Danio rerio 5'-deoxynucleotidase HDDC2 (hddc2) [Q1LUI2]

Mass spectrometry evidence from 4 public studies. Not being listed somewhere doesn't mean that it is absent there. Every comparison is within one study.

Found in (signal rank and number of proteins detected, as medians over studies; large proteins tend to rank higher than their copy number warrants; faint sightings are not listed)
- sperm; rank 980 of 4700 (1 study)
- larval trunk; rank 2800 of 5700 (1 study)
- liver; rank 3400 of 5200 (1 study)
- ventricle; rank 3400 of 5000 (1 study)